**Oryza sativa Os01g0938900 (NAC transcription factor)**

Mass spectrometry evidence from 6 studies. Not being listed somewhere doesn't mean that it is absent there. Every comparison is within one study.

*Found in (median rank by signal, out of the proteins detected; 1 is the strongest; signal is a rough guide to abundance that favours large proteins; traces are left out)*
cultured cells | #48 of 1900 (1 study)
seed | #490 of 6000 (1 study)
shoot (Oryza sativa with Rhizoctonia solani) | #510 of 4300 (1 study)
seedling | #550 of 4200 (1 study)
shoot | #590 of 4300 (1 study)
leaf | #1800 of 7500 (3 studies, 540 to 2200)

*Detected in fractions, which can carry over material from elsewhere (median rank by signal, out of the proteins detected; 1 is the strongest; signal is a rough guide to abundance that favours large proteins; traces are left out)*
shoot, extracellular vesicles (Oryza sativa with Rhizoctonia solani) | #290 of 3300 (1 study)
shoot, extracellular vesicles | #420 of 3900 (1 study)

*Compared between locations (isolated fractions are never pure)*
seed vs leaf — Oryza sativa — 5.3x higher (n=3)